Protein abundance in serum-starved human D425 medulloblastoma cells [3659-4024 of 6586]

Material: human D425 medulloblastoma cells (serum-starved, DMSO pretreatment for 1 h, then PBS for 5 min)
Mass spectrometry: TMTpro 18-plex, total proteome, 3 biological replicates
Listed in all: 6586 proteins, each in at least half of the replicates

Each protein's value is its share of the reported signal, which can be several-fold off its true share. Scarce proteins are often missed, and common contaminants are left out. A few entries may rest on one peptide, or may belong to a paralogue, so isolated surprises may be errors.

POLA2 DNA polymerase alpha subunit B [Q14181] — 24 ppm
GNG5 Guanine nucleotide-binding protein G(I)/G(S)/G(O) subunit gamma-5 [P63218] — 24 ppm
VASP Vasodilator-stimulated phosphoprotein [P50552] — 24 ppm
SYNJ1 Synaptojanin-1 [O43426] — 24 ppm
SNX17 Sorting nexin-17 [Q15036] — 24 ppm
MRTFB Myocardin-related transcription factor B [Q9ULH7] — 24 ppm
POLE DNA polymerase epsilon catalytic subunit A [Q07864] — 24 ppm
RWDD4 RWD domain-containing protein 4 [Q6NW29] — 24 ppm
TMEM245 Transmembrane protein 245 [Q9H330] — 24 ppm
RASSF8 Ras association domain-containing protein 8 [Q8NHQ8] — 24 ppm
MRPL32 Large ribosomal subunit protein bL32m [Q9BYC8] — 24 ppm
ISCA2 Iron-sulfur cluster assembly 2 homolog, mitochondrial [Q86U28] — 24 ppm
BRD9 Bromodomain-containing protein 9 [Q9H8M2] — 24 ppm
NIT1 Deaminated glutathione amidase [Q86X76] — 24 ppm
NUDT1 Oxidized purine nucleoside triphosphate hydrolase [P36639] — 24 ppm
OSBPL1A Oxysterol-binding protein-related protein 1 [Q9BXW6] — 24 ppm
RHOG Rho-related GTP-binding protein RhoG [P84095] — 24 ppm
GNE Bifunctional UDP-N-acetylglucosamine 2-epimerase/N-acetylmannosamine kinase [Q9Y223] — 24 ppm
COQ5 2-methoxy-6-polyprenyl-1,4-benzoquinol methylase, mitochondrial [Q5HYK3] — 24 ppm
METTL26 Methyltransferase-like 26 [Q96S19] — 24 ppm
LYN Tyrosine-protein kinase Lyn [P07948] — 24 ppm
STXBP4 Syntaxin-binding protein 4 [Q6ZWJ1] — 24 ppm
STX7 Syntaxin-7 [O15400] — 24 ppm
C18orf32 UPF0729 protein C18orf32 [Q8TCD1] — 24 ppm
HDAC6 Protein deacetylase HDAC6 [Q9UBN7] — 24 ppm
LAMC1 Laminin subunit gamma-1 [P11047] — 24 ppm
LZIC Protein LZIC [Q8WZA0] — 24 ppm
P3H3 Prolyl 3-hydroxylase 3 [Q8IVL6] — 24 ppm
GOLPH3L Golgi phosphoprotein 3-like [Q9H4A5] — 24 ppm
ERCC5 DNA excision repair protein ERCC-5 [P28715] — 24 ppm
SNRPD1 Small nuclear ribonucleoprotein Sm D1 [P62314] — 24 ppm
STAT2 Signal transducer and activator of transcription 2 [P52630] — 24 ppm
NCBP2AS2 Protein NCBP2AS2 [Q69YL0] — 24 ppm
SMG7 Nonsense-mediated mRNA decay factor SMG7 [Q92540] — 24 ppm
SLAIN2 SLAIN motif-containing protein 2 [Q9P270] — 24 ppm
BTN2A1 Butyrophilin subfamily 2 member A1 [Q7KYR7] — 24 ppm
CEPT1 Choline/ethanolaminephosphotransferase 1 [Q9Y6K0] — 24 ppm
CD63 CD63 antigen [P08962] — 23 ppm
STRN4 Striatin-4 [Q9NRL3] — 23 ppm
CORO2B Coronin-2B [Q9UQ03] — 23 ppm
NDUFB8 NADH dehydrogenase [ubiquinone] 1 beta subcomplex subunit 8, mitochondrial [O95169] — 23 ppm
NEU1 Sialidase-1 [Q99519] — 23 ppm
TBC1D1 TBC1 domain family member 1 [Q86TI0] — 23 ppm
IDH3G Isocitrate dehydrogenase [NAD] subunit gamma, mitochondrial [P51553] — 23 ppm
TMCO1 Calcium load-activated calcium channel [Q9UM00] — 23 ppm
SLC25A20 Mitochondrial carnitine/acylcarnitine carrier protein [O43772] — 23 ppm
POMGNT2 Protein O-linked-mannose beta-1,4-N-acetylglucosaminyltransferase 2 [Q8NAT1] — 23 ppm
TRIM26 Tripartite motif-containing protein 26 [Q12899] — 23 ppm
PEG10 Retrotransposon-derived protein PEG10 [Q86TG7] — 23 ppm
DPAGT1 UDP-N-acetylglucosamine--dolichyl-phosphate N-acetylglucosaminephosphotransferase [Q9H3H5] — 23 ppm
MYH11 Myosin-11 [P35749] — 23 ppm
MTSS2 Protein MTSS 2 [Q765P7] — 23 ppm
ENY2 Transcription and mRNA export factor ENY2 [Q9NPA8] — 23 ppm
TTC19 Tetratricopeptide repeat protein 19, mitochondrial [Q6DKK2] — 23 ppm
KLC4 Kinesin light chain 4 [Q9NSK0] — 23 ppm
YBEY Endoribonuclease YbeY [P58557] — 23 ppm
RICTOR Rapamycin-insensitive companion of mTOR [Q6R327] — 23 ppm
CDCA8 Borealin [Q53HL2] — 23 ppm
GNL3L Guanine nucleotide-binding protein-like 3-like protein [Q9NVN8] — 23 ppm
BLOC1S2 Biogenesis of lysosome-related organelles complex 1 subunit 2 [Q6QNY1] — 23 ppm
EML3 Echinoderm microtubule-associated protein-like 3 [Q32P44] — 23 ppm
CCDC134 Coiled-coil domain-containing protein 134 [Q9H6E4] — 23 ppm
TOPBP1 DNA topoisomerase 2-binding protein 1 [Q92547] — 23 ppm
KAT2A Histone acetyltransferase KAT2A [Q92830] — 23 ppm
JAGN1 Protein jagunal homolog 1 [Q8N5M9] — 23 ppm
NDUFB11 NADH dehydrogenase [ubiquinone] 1 beta subcomplex subunit 11, mitochondrial [Q9NX14] — 23 ppm
SOD2 Superoxide dismutase [Mn], mitochondrial [P04179] — 23 ppm
FLT1 Vascular endothelial growth factor receptor 1 [P17948] — 23 ppm
SPR Sepiapterin reductase [P35270] — 23 ppm
ATL3 Atlastin-3 [Q6DD88] — 23 ppm
LSM14B Protein LSM14 homolog B [Q9BX40] — 23 ppm
MGST1 Microsomal glutathione S-transferase 1 [P10620] — 23 ppm
CLCN7 H(+)/Cl(-) exchange transporter 7 [P51798] — 23 ppm
FNBP1 Formin-binding protein 1 [Q96RU3] — 23 ppm
NGDN Neuroguidin [Q8NEJ9] — 23 ppm
CTNNAL1 Alpha-catulin [Q9UBT7] — 23 ppm
FNTA Protein farnesyltransferase/geranylgeranyltransferase type-1 subunit alpha [P49354] — 23 ppm
ARG2 Arginase-2, mitochondrial [P78540] — 23 ppm
TGFBRAP1 Transforming growth factor-beta receptor-associated protein 1 [Q8WUH2] — 23 ppm
ZCCHC3 Zinc finger CCHC domain-containing protein 3 [Q9NUD5] — 23 ppm
BAK1 Bcl-2 homologous antagonist/killer [Q16611] — 23 ppm
LSM5 U6 snRNA-associated Sm-like protein LSm5 [Q9Y4Y9] — 23 ppm
SEC11C Signal peptidase complex catalytic subunit SEC11C [Q9BY50] — 23 ppm
GTF3C2 General transcription factor 3C polypeptide 2 [Q8WUA4] — 23 ppm
PHLPP1 PH domain leucine-rich repeat-containing protein phosphatase 1 [O60346] — 23 ppm
COX15 Heme A synthase COX15 [Q7KZN9] — 23 ppm
CNOT7 CCR4-NOT transcription complex subunit 7 [Q9UIV1] — 23 ppm
MLF2 Myeloid leukemia factor 2 [Q15773] — 23 ppm
CDC26 Anaphase-promoting complex subunit CDC26 [Q8NHZ8] — 23 ppm
EIF3M Eukaryotic translation initiation factor 3 subunit M [Q7L2H7] — 23 ppm
RNF2 E3 ubiquitin-protein ligase RING2 [Q99496] — 23 ppm
AUH Methylglutaconyl-CoA hydratase, mitochondrial [Q13825] — 23 ppm
MARS2 Methionine--tRNA ligase, mitochondrial [Q96GW9] — 23 ppm
RDH14 Retinol dehydrogenase 14 [Q9HBH5] — 23 ppm
STAG1 Cohesin subunit SA-1 [Q8WVM7] — 23 ppm
UQCRH Cytochrome b-c1 complex subunit 6, mitochondrial [P07919] — 23 ppm
EXOC2 Exocyst complex component 2 [Q96KP1] — 23 ppm
RAI14 Ankycorbin [Q9P0K7] — 23 ppm
BTRC F-box/WD repeat-containing protein 1A [Q9Y297] — 23 ppm
NME7 Nucleoside diphosphate kinase homolog 7 [Q9Y5B8] — 23 ppm
CIAO2A Cytosolic iron-sulfur assembly component 2A [Q9H5X1] — 23 ppm
ERCC4 DNA repair endonuclease XPF [Q92889] — 23 ppm
SPG21 Maspardin [Q9NZD8] — 23 ppm
ACTR8 Actin-related protein 8 [Q9H981] — 23 ppm
PRMT6 Protein arginine N-methyltransferase 6 [Q96LA8] — 23 ppm
RMND1 Required for meiotic nuclear division protein 1 homolog [Q9NWS8] — 22 ppm
USF1 Upstream stimulatory factor 1 [P22415] — 22 ppm
THOC6 THO complex subunit 6 [Q86W42] — 22 ppm
SUN2 SUN domain-containing protein 2 [Q9UH99] — 22 ppm
HIBADH 3-hydroxyisobutyrate dehydrogenase, mitochondrial [P31937] — 22 ppm
PML Protein PML [P29590] — 22 ppm
LPCAT2 Lysophosphatidylcholine acyltransferase 2 [Q7L5N7] — 22 ppm
FPGS Folylpolyglutamate synthase, mitochondrial [Q05932] — 22 ppm
MTG1 Mitochondrial ribosome-associated GTPase 1 [Q9BT17] — 22 ppm
MYO5A Unconventional myosin-Va [Q9Y4I1] — 22 ppm
GABPB1 GA-binding protein subunit beta-1 [Q06547] — 22 ppm
NIPSNAP3A Protein NipSnap homolog 3A [Q9UFN0] — 22 ppm
NMRAL1 NmrA-like family domain-containing protein 1 [Q9HBL8] — 22 ppm
GPCPD1 Glycerophosphocholine phosphodiesterase GPCPD1 [Q9NPB8] — 22 ppm
MYO19 Unconventional myosin-XIX [Q96H55] — 22 ppm
OGFR Opioid growth factor receptor [Q9NZT2] — 22 ppm
CNOT11 CCR4-NOT transcription complex subunit 11 [Q9UKZ1] — 22 ppm
OSBPL11 Oxysterol-binding protein-related protein 11 [Q9BXB4] — 22 ppm
TTC9C Tetratricopeptide repeat protein 9C [Q8N5M4] — 22 ppm
POP7 Ribonuclease P protein subunit p20 [O75817] — 22 ppm
HDDC3 Guanosine-3',5'-bis(diphosphate) 3'-pyrophosphohydrolase MESH1 [Q8N4P3] — 22 ppm
MIB1 E3 ubiquitin-protein ligase MIB1 [Q86YT6] — 22 ppm
AMBRA1 Activating molecule in BECN1-regulated autophagy protein 1 [Q9C0C7] — 22 ppm
PAAF1 Proteasomal ATPase-associated factor 1 [Q9BRP4] — 22 ppm
TRIM2 Tripartite motif-containing protein 2 [Q9C040] — 22 ppm
SEC14L2 SEC14-like protein 2 [O76054] — 22 ppm
WBP4 WW domain-binding protein 4 [O75554] — 22 ppm
JCAD Junctional cadherin 5-associated protein [Q9P266] — 22 ppm
PIGK GPI-anchor transamidase [Q92643] — 22 ppm
PRKRIP1 PRKR-interacting protein 1 [Q9H875] — 22 ppm
PKP2 Plakophilin-2 [Q99959] — 22 ppm
NDUFS8 NADH dehydrogenase [ubiquinone] iron-sulfur protein 8, mitochondrial [O00217] — 22 ppm
KIF5A Kinesin heavy chain isoform 5A [Q12840] — 22 ppm
MYO1E Unconventional myosin-Ie [Q12965] — 22 ppm
SLX9 Ribosome biogenesis protein SLX9 homolog [Q9NSI2] — 22 ppm
PIAS4 E3 SUMO-protein ligase PIAS4 [Q8N2W9] — 22 ppm
UGT3A1 UDP-glucuronosyltransferase 3A1 [Q6NUS8] — 22 ppm
PAGE1 P antigen family member 1 [O75459] — 22 ppm
MRFAP1 MORF4 family-associated protein 1 [Q9Y605] — 22 ppm
SCCPDH Saccharopine dehydrogenase-like oxidoreductase [Q8NBX0] — 22 ppm
C6orf120 UPF0669 protein C6orf120 [Q7Z4R8] — 22 ppm
RALGAPA1 Ral GTPase-activating protein subunit alpha-1 [Q6GYQ0] — 22 ppm
NTHL1 Endonuclease III-like protein 1 [P78549] — 22 ppm
SRPK2 SRSF protein kinase 2 [P78362] — 22 ppm
CAPZA2 F-actin-capping protein subunit alpha-2 [P47755] — 22 ppm
DCAF7 DDB1- and CUL4-associated factor 7 [P61962] — 22 ppm
SIK3 Serine/threonine-protein kinase SIK3 [Q9Y2K2] — 22 ppm
ANAPC2 Anaphase-promoting complex subunit 2 [Q9UJX6] — 22 ppm
TESC Calcineurin B homologous protein 3 [Q96BS2] — 22 ppm
NEO1 Neogenin [Q92859] — 22 ppm
RCC1L RCC1-like G exchanging factor-like protein [Q96I51] — 22 ppm
GMNN Geminin [O75496] — 22 ppm
FXN Frataxin, mitochondrial [Q16595] — 22 ppm
ARMC8 Armadillo repeat-containing protein 8 [Q8IUR7] — 22 ppm
ARHGAP35 Rho GTPase-activating protein 35 [Q9NRY4] — 22 ppm
KIF20B Kinesin-like protein KIF20B [Q96Q89] — 22 ppm
DUS2 tRNA-dihydrouridine(20) synthase [NAD(P)+]-like [Q9NX74] — 22 ppm
DERL1 Derlin-1 [Q9BUN8] — 22 ppm
DYRK1A Dual specificity tyrosine-phosphorylation-regulated kinase 1A [Q13627] — 21 ppm
FBXL19 F-box/LRR-repeat protein 19 [Q6PCT2] — 21 ppm
ARPC5L Actin-related protein 2/3 complex subunit 5-like protein [Q9BPX5] — 21 ppm
HSDL1 Inactive hydroxysteroid dehydrogenase-like protein 1 [Q3SXM5] — 21 ppm
ASAP1 Arf-GAP with SH3 domain, ANK repeat and PH domain-containing protein 1 [Q9ULH1] — 21 ppm
CASTOR2 Cytosolic arginine sensor for mTORC1 subunit 2 [A6NHX0] — 21 ppm
PSAP Prosaposin [P07602] — 21 ppm
WDR55 WD repeat-containing protein 55 [Q9H6Y2] — 21 ppm
DGCR8 Microprocessor complex subunit DGCR8 [Q8WYQ5] — 21 ppm
RPP38 Ribonuclease P protein subunit p38 [P78345] — 21 ppm
MMGT1 ER membrane protein complex subunit 5 [Q8N4V1] — 21 ppm
APOE Apolipoprotein E [P02649] — 21 ppm
MEF2D Myocyte-specific enhancer factor 2D [Q14814] — 21 ppm
DOHH Deoxyhypusine hydroxylase [Q9BU89] — 21 ppm
BMI1 Polycomb complex protein BMI-1 [P35226] — 21 ppm
EMC4 ER membrane protein complex subunit 4 [Q5J8M3] — 21 ppm
VPS45 Vacuolar protein sorting-associated protein 45 [Q9NRW7] — 21 ppm
IFT172 Intraflagellar transport protein 172 homolog [Q9UG01] — 21 ppm
GEMIN2 Gem-associated protein 2 [O14893] — 21 ppm
ARFIP2 Arfaptin-2 [P53365] — 21 ppm
PPIL3 Peptidyl-prolyl cis-trans isomerase-like 3 [Q9H2H8] — 21 ppm
ACO1 Cytoplasmic aconitate hydratase [P21399] — 21 ppm
VPS35L VPS35 endosomal protein-sorting factor-like [Q7Z3J2] — 21 ppm
DHRS4 Dehydrogenase/reductase SDR family member 4 [Q9BTZ2] — 21 ppm
MLLT1 Protein ENL [Q03111] — 21 ppm
SLC38A2 Sodium-coupled neutral amino acid symporter 2 [Q96QD8] — 21 ppm
UTP23 rRNA-processing protein UTP23 homolog [Q9BRU9] — 21 ppm
TOB2 Protein Tob2 [Q14106] — 21 ppm
TACO1 Translational activator of cytochrome c oxidase 1 [Q9BSH4] — 21 ppm
USP42 Ubiquitin carboxyl-terminal hydrolase 42 [Q9H9J4] — 21 ppm
MFF Mitochondrial fission factor [Q9GZY8] — 21 ppm
PTPRS Receptor-type tyrosine-protein phosphatase S [Q13332] — 21 ppm
ARL14EP ARL14 effector protein [Q8N8R7] — 21 ppm
ASCC1 Activating signal cointegrator 1 complex subunit 1 [Q8N9N2] — 21 ppm
ARID1B AT-rich interactive domain-containing protein 1B [Q8NFD5] — 21 ppm
TOR3A Torsin-3A [Q9H497] — 21 ppm
NEPRO Nucleolus and neural progenitor protein [Q6NW34] — 21 ppm
OTUD6B Deubiquitinase OTUD6B [Q8N6M0] — 21 ppm
EXOSC4 Exosome complex component RRP41 [Q9NPD3] — 21 ppm
CCNH Cyclin-H [P51946] — 21 ppm
HERC4 Probable E3 ubiquitin-protein ligase HERC4 [Q5GLZ8] — 21 ppm
PITHD1 PITH domain-containing protein 1 [Q9GZP4] — 21 ppm
TSC22D1 TSC22 domain family protein 1 [Q15714] — 21 ppm
MAN1A2 Mannosyl-oligosaccharide 1,2-alpha-mannosidase IB [O60476] — 21 ppm
ACAD10 Acyl-CoA dehydrogenase family member 10 [Q6JQN1] — 21 ppm
CELSR2 Cadherin EGF LAG seven-pass G-type receptor 2 [Q9HCU4] — 21 ppm
ASF1B Histone chaperone ASF1B [Q9NVP2] — 21 ppm
WWP2 NEDD4-like E3 ubiquitin-protein ligase WWP2 [O00308] — 21 ppm
SCRN2 Secernin-2 [Q96FV2] — 21 ppm
GDAP1 Ganglioside-induced differentiation-associated protein 1 [Q8TB36] — 21 ppm
EBP 3-beta-hydroxysteroid-Delta(8),Delta(7)-isomerase [Q15125] — 21 ppm
GSTZ1 Maleylacetoacetate isomerase [O43708] — 21 ppm
NCKAP5 Nck-associated protein 5 [O14513] — 21 ppm
GOLM2 Protein GOLM2 [Q6P4E1] — 21 ppm
AURKB Aurora kinase B [Q96GD4] — 21 ppm
IBTK Inhibitor of Bruton tyrosine kinase [Q9P2D0] — 21 ppm
RIOX1 Ribosomal oxygenase 1 [Q9H6W3] — 21 ppm
MAP3K4 Mitogen-activated protein kinase kinase kinase 4 [Q9Y6R4] — 21 ppm
EFR3A Protein EFR3 homolog A [Q14156] — 21 ppm
THTPA Thiamine-triphosphatase [Q9BU02] — 21 ppm
TXNDC9 Thioredoxin domain-containing protein 9 [O14530] — 21 ppm
FHOD1 FH1/FH2 domain-containing protein 1 [Q9Y613] — 21 ppm
EXOC6 Exocyst complex component 6 [Q8TAG9] — 21 ppm
CCDC90B Coiled-coil domain-containing protein 90B, mitochondrial [Q9GZT6] — 21 ppm
PPP6R2 Serine/threonine-protein phosphatase 6 regulatory subunit 2 [O75170] — 20 ppm
OSBPL9 Oxysterol-binding protein-related protein 9 [Q96SU4] — 20 ppm
THG1L Probable tRNA(His) guanylyltransferase [Q9NWX6] — 20 ppm
BCL9 B-cell CLL/lymphoma 9 protein [O00512] — 20 ppm
NAT14 Probable N-acetyltransferase 14 [Q8WUY8] — 20 ppm
PIBF1 Progesterone-induced-blocking factor 1 [Q8WXW3] — 20 ppm
SYTL4 Synaptotagmin-like protein 4 [Q96C24] — 20 ppm
ARFGAP3 ADP-ribosylation factor GTPase-activating protein 3 [Q9NP61] — 20 ppm
DVL2 Segment polarity protein dishevelled homolog DVL-2 [O14641] — 20 ppm
PPM1E Protein phosphatase 1E [Q8WY54] — 20 ppm
RELCH RAB11-binding protein RELCH [Q9P260] — 20 ppm
IMPACT Protein IMPACT [Q9P2X3] — 20 ppm
ZNF280C Zinc finger protein 280C [Q8ND82] — 20 ppm
LACTB Serine beta-lactamase-like protein LACTB, mitochondrial [P83111] — 20 ppm
DNMT3A DNA (cytosine-5)-methyltransferase 3A [Q9Y6K1] — 20 ppm
MTNAP1 Mitochondrial nucleoid-associated protein 1 [Q9BSJ5] — 20 ppm
PLOD3 Multifunctional procollagen lysine hydroxylase and glycosyltransferase LH3 [O60568] — 20 ppm
CENPC Centromere protein C [Q03188] — 20 ppm
RPAP1 RNA polymerase II-associated protein 1 [Q9BWH6] — 20 ppm
POLD2 DNA polymerase delta subunit 2 [P49005] — 20 ppm
HAUS5 HAUS augmin-like complex subunit 5 [O94927] — 20 ppm
PPM1F Protein phosphatase 1F [P49593] — 20 ppm
UBE3C Ubiquitin-protein ligase E3C [Q15386] — 20 ppm
BCAP29 B-cell receptor-associated protein 29 [Q9UHQ4] — 20 ppm
SH3BP5L SH3 domain-binding protein 5-like [Q7L8J4] — 20 ppm
CCNT2 Cyclin-T2 [O60583] — 20 ppm
ANKMY2 Ankyrin repeat and MYND domain-containing protein 2 [Q8IV38] — 20 ppm
REEP4 Receptor expression-enhancing protein 4 [Q9H6H4] — 20 ppm
ZMYND11 Zinc finger MYND domain-containing protein 11 [Q15326] — 20 ppm
VPS33B Vacuolar protein sorting-associated protein 33B [Q9H267] — 20 ppm
CSNK1G1 Casein kinase I isoform gamma-1 [Q9HCP0] — 20 ppm
MRPL41 Large ribosomal subunit protein mL41 [Q8IXM3] — 20 ppm
QRSL1 Glutamyl-tRNA(Gln) amidotransferase subunit A, mitochondrial [Q9H0R6] — 20 ppm
MORC3 MORC family CW-type zinc finger protein 3 [Q14149] — 20 ppm
PRPSAP1 Phosphoribosyl pyrophosphate synthase-associated protein 1 [Q14558] — 20 ppm
TUBGCP3 Gamma-tubulin complex component 3 [Q96CW5] — 20 ppm
BAG1 BAG family molecular chaperone regulator 1 [Q99933] — 20 ppm
MLLT11 Protein AF1q [Q13015] — 20 ppm
PARL Presenilin-associated rhomboid-like protein, mitochondrial [Q9H300] — 20 ppm
FAHD2A Oxaloacetate tautomerase FAHD2A, mitochondrial [Q96GK7] — 20 ppm
DPF2 Zinc finger protein ubi-d4 [Q92785] — 20 ppm
SAR1B Small COPII coat GTPase SAR1B [Q9Y6B6] — 20 ppm
ENOSF1 Mitochondrial enolase superfamily member 1 [Q7L5Y1] — 20 ppm
SPIN1 Spindlin-1 [Q9Y657] — 20 ppm
CNOT10 CCR4-NOT transcription complex subunit 10 [Q9H9A5] — 20 ppm
WASF3 Actin-binding protein WASF3 [Q9UPY6] — 20 ppm
BLOC1S5 Biogenesis of lysosome-related organelles complex 1 subunit 5 [Q8TDH9] — 20 ppm
TONSL Tonsoku-like protein [Q96HA7] — 20 ppm
CHP1 Calcineurin B homologous protein 1 [Q99653] — 20 ppm
MED14 Mediator of RNA polymerase II transcription subunit 14 [O60244] — 20 ppm
PTTG1IP Pituitary tumor-transforming gene 1 protein-interacting protein [P53801] — 20 ppm
TSEN2 tRNA-splicing endonuclease subunit Sen2 [Q8NCE0] — 20 ppm
NKTR NK-tumor recognition protein [P30414] — 20 ppm
LCLAT1 Lysocardiolipin acyltransferase 1 [Q6UWP7] — 20 ppm
CYTH1 Cytohesin-1 [Q15438] — 20 ppm
R3HDM1 R3H domain-containing protein 1 [Q15032] — 20 ppm
CEP131 Centrosomal protein of 131 kDa [Q9UPN4] — 20 ppm
DSN1 Kinetochore-associated protein DSN1 homolog [Q9H410] — 20 ppm
JMJD1C Probable JmjC domain-containing histone demethylation protein 2C [Q15652] — 20 ppm
FAM118B Protein FAM118B [Q9BPY3] — 20 ppm
MBNL2 Muscleblind-like protein 2 [Q5VZF2] — 20 ppm
BACH1 Transcription regulator protein BACH1 [O14867] — 20 ppm
RPE Ribulose-phosphate 3-epimerase [Q96AT9] — 20 ppm
DROSHA Ribonuclease 3 [Q9NRR4] — 20 ppm
PTGR2 Prostaglandin reductase 2 [Q8N8N7] — 20 ppm
RMDN1 Regulator of microtubule dynamics protein 1 [Q96DB5] — 20 ppm
TRPV4 Transient receptor potential cation channel subfamily V member 4 [Q9HBA0] — 20 ppm
TTI2 TELO2-interacting protein 2 [Q6NXR4] — 20 ppm
AMFR E3 ubiquitin-protein ligase AMFR [Q9UKV5] — 20 ppm
ZNF445 Zinc finger protein 445 [P59923] — 20 ppm
MED22 Mediator of RNA polymerase II transcription subunit 22 [Q15528] — 20 ppm
STBD1 Starch-binding domain-containing protein 1 [O95210] — 20 ppm
METTL16 RNA N(6)-adenosine-methyltransferase METTL16 [Q86W50] — 20 ppm
RPUSD2 Pseudouridylate synthase RPUSD2 [Q8IZ73] — 20 ppm
VEZF1 Vascular endothelial zinc finger 1 [Q14119] — 20 ppm
PRRC1 Protein PRRC1 [Q96M27] — 20 ppm
GTF2E1 General transcription factor IIE subunit 1 [P29083] — 20 ppm
ZGPAT Zinc finger CCCH-type with G patch domain-containing protein [Q8N5A5] — 20 ppm
MPZL1 Myelin protein zero-like protein 1 [O95297] — 20 ppm
LONP2 Lon protease homolog 2, peroxisomal [Q86WA8] — 20 ppm
RIMOC1 RAB7A-interacting MON1-CCZ1 complex subunit 1 [A6NDU8] — 20 ppm
EIF2AK4 eIF-2-alpha kinase GCN2 [Q9P2K8] — 20 ppm
GGT1 Glutathione hydrolase 1 proenzyme [P19440] — 20 ppm
ANKZF1 tRNA endonuclease ANKZF1 [Q9H8Y5] — 19 ppm
BUB1B Mitotic checkpoint serine/threonine-protein kinase BUB1 beta [O60566] — 19 ppm
MID1IP1 Mid1-interacting protein 1 [Q9NPA3] — 19 ppm
MCAT Malonyl-CoA-acyl carrier protein transacylase, mitochondrial [Q8IVS2] — 19 ppm
ERGIC2 Endoplasmic reticulum-Golgi intermediate compartment protein 2 [Q96RQ1] — 19 ppm
PRKAR2B cAMP-dependent protein kinase type II-beta regulatory subunit [P31323] — 19 ppm
RPP30 Ribonuclease P protein subunit p30 [P78346] — 19 ppm
MYO1D Unconventional myosin-Id [O94832] — 19 ppm
MTX2 Metaxin-2 [O75431] — 19 ppm
CAMK1 Calcium/calmodulin-dependent protein kinase type 1 [Q14012] — 19 ppm
CBLB E3 ubiquitin-protein ligase CBL-B [Q13191] — 19 ppm
ALG2 Alpha-1,3/1,6-mannosyltransferase ALG2 [Q9H553] — 19 ppm
UQCC1 Ubiquinol-cytochrome c reductase complex assembly factor 1 [Q9NVA1] — 19 ppm
LRCH3 DISP complex protein LRCH3 [Q96II8] — 19 ppm
TMEM106B Transmembrane protein 106B [Q9NUM4] — 19 ppm
HOMER1 Homer protein homolog 1 [Q86YM7] — 19 ppm
EP300 Histone acetyltransferase p300 [Q09472] — 19 ppm
C11orf68 UPF0696 protein C11orf68 [Q9H3H3] — 19 ppm
RBM5 RNA-binding protein 5 [P52756] — 19 ppm
KIF13A Kinesin-like protein KIF13A [Q9H1H9] — 19 ppm
MAN2A1 Alpha-mannosidase 2 [Q16706] — 19 ppm
CDK2 Cyclin-dependent kinase 2 [P24941] — 19 ppm
YRDC Threonylcarbamoyl-AMP synthase [Q86U90] — 19 ppm
KCT2 Keratinocyte-associated transmembrane protein 2 [Q8NC54] — 19 ppm
SLC6A15 Sodium-dependent neutral amino acid transporter B(0)AT2 [Q9H2J7] — 19 ppm
FOXP1 Forkhead box protein P1 [Q9H334] — 19 ppm
TMX3 Protein disulfide-isomerase TMX3 [Q96JJ7] — 19 ppm
ERGIC1 Endoplasmic reticulum-Golgi intermediate compartment protein 1 [Q969X5] — 19 ppm
AFG2B ATPase family gene 2 protein homolog B [Q9BVQ7] — 19 ppm
NSMCE3 Non-structural maintenance of chromosomes element 3 homolog [Q96MG7] — 19 ppm
CASZ1 Zinc finger protein castor homolog 1 [Q86V15] — 19 ppm
TMEM165 Putative divalent cation/proton antiporter TMEM165 [Q9HC07] — 19 ppm
TDG G/T mismatch-specific thymine DNA glycosylase [Q13569] — 19 ppm
PAXX Protein PAXX [Q9BUH6] — 19 ppm
FBXO28 F-box only protein 28 [Q9NVF7] — 19 ppm
RAI1 Retinoic acid-induced protein 1 [Q7Z5J4] — 19 ppm
NCAPD3 Condensin-2 complex subunit D3 [P42695] — 19 ppm
MTO1 5-taurinomethyluridine-[tRNA] synthase subunit MTO1, mitochondrial [Q9Y2Z2] — 19 ppm
VPS37B Vacuolar protein sorting-associated protein 37B [Q9H9H4] — 19 ppm
MALSU1 Mitochondrial assembly of ribosomal large subunit protein 1 [Q96EH3] — 19 ppm
EXOSC6 Exosome complex component MTR3 [Q5RKV6] — 19 ppm
FDFT1 Squalene synthase [P37268] — 19 ppm
TRMT10A tRNA methyltransferase 10 homolog A [Q8TBZ6] — 19 ppm
PANK2 Pantothenate kinase 2, mitochondrial [Q9BZ23] — 19 ppm
VTI1B Vesicle transport through interaction with t-SNAREs homolog 1B [Q9UEU0] — 19 ppm
ZNFX1 NFX1-type zinc finger-containing protein 1 [Q9P2E3] — 19 ppm
RAB11FIP1 Rab11 family-interacting protein 1 [Q6WKZ4] — 19 ppm
VPS13A Intermembrane lipid transfer protein VPS13A [Q96RL7] — 19 ppm
USP34 Ubiquitin carboxyl-terminal hydrolase 34 [Q70CQ2] — 19 ppm
ARHGAP10 Rho GTPase-activating protein 10 [A1A4S6] — 19 ppm
MATK Megakaryocyte-associated tyrosine-protein kinase [P42679] — 19 ppm
IFT140 Intraflagellar transport protein 140 homolog [Q96RY7] — 19 ppm
NDE1 Nuclear distribution protein nudE homolog 1 [Q9NXR1] — 19 ppm
EPHX2 Bifunctional epoxide hydrolase 2 [P34913] — 19 ppm
MED18 Mediator of RNA polymerase II transcription subunit 18 [Q9BUE0] — 19 ppm
TPMT Thiopurine S-methyltransferase [P51580] — 19 ppm